Mrps26 (Small ribosomal subunit protein mS26) in Rattus norvegicus

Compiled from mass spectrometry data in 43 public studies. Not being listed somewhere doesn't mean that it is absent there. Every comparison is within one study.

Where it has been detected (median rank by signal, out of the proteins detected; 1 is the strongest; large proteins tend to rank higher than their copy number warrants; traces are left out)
• kidney tubules: no. 990 of 5900 (1 study)
• spinal cord: no. 1100 of 6000 (2 studies, 350 to 1800)
• glomerulus: no. 1400 of 6200 (1 study)
• atrial cardiomyocytes: no. 1200 of 4400 (1 study)
• R28 cells: no. 1300 of 4200 (1 study)
• heart ventricle: no. 1000 of 2100 (1 study)
• INS-1 832/13 cells: no. 1300 of 3200 (1 study)
• kidney: no. 1900 of 5100 (5 studies, 1400 to 3700)
• left ventricle: no. 2000 of 5400 (1 study)
• heart: no. 1900 of 4500 (6 studies, 1200 to 3000)
• skeletal muscle: no. 1800 of 3400 (1 study)
• INS-1E cells: no. 3000 of 10000 (1 study)
• heart primordium: no. 2600 of 7200 (1 study)
• cardiomyocytes: no. 2000 of 4000 (3 studies, 1100 to 2300)
• heart left ventricle: no. 1900 of 3300 (4 studies, 1700 to 2000)
• right ventricle: no. 2400 of 5300 (1 study)
• primitive heart tube: no. 2800 of 7100 (1 study)
• INS-1 cells: no. 2400 of 5000 (1 study)
• testis: no. 2600 of 5600 (1 study)
• cultured neuronal cells: no. 2800 of 6300 (1 study)
• left atrium: no. 2600 of 5600 (1 study)
• right atrium: no. 2700 of 5700 (1 study)
• cerebellum molecular layer: no. 2600 of 5100 (1 study)
• hippocampus: no. 2900 of 5600 (5 studies, 2000 to 3900)
• bone marrow mesenchymal stromal cells: no. 3300 of 7300 (1 study)
• cerebellar white matter: no. 2700 of 4900 (1 study)
• cortical neurons: no. 3100 of 4700 (1 study)
• neurointermediate lobe of pituitary: no. 4600 of 7400 (2 studies, 4600 to 4700)
• frontal cortex: no. 4500 of 6700 (1 study)

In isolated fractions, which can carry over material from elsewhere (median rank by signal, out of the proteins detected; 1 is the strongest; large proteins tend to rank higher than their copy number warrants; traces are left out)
• INS-1E cells, membranes: no. 1300 of 9300 (1 study)
• liver, microsomes: no. 1500 of 5400 (1 study)

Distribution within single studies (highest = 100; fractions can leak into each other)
• kidney 100, skeletal muscle 58, testis 41, lung 16
• fractions of INS-1E cells: membranes 100, whole 34, nucleus 28, cytoplasm 1

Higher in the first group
• 7-day myotubes vs undifferentiated myoblasts, in membrane-enriched fraction of rat L6 myoblast cell line differentiated into myotubes: 1.4-fold (n=3)

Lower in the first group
• Tbx18 transduction vs GFP transduction, in neonatal rat ventricular myocytes in culture: 1.3-fold (n=5)

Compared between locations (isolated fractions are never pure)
• cytoplasm vs total lysate, in Rattus norvegicus INS-1E cells: 35-fold lower (n=3)
• membrane fraction vs total lysate, in Rattus norvegicus INS-1E cells: 2.4-fold higher (n=3)
• left atrium vs left ventricle, in heart tissue of rats: 1.9-fold lower (n=3)
• lung vs kidney, in Rattus norvegicus: 6.6-fold lower (n=4)
• leg muscle vs kidney, in Rattus norvegicus: 1.5-fold lower (n=4)
• testis vs kidney, in Rattus norvegicus: 2.4-fold lower (n=4)